## atp6ap1a – ATPase H+-transporting accessory protein 1a in Danio rerio [F1R9A7]

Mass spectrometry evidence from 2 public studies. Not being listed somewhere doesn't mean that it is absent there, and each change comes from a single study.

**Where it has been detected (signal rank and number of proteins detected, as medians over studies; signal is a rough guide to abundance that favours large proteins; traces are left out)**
- larva | #1200 of 6000 (1 study)
- embryo | #3300 of 7700 (1 study)

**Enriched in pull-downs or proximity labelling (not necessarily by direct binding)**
- AHA-labeled (4 mM, 48 h) vs unlabeled control [BONCAT (DBCO-agarose click) pull-downs from whole zebrafish larvae]: 5.4-fold (n=3)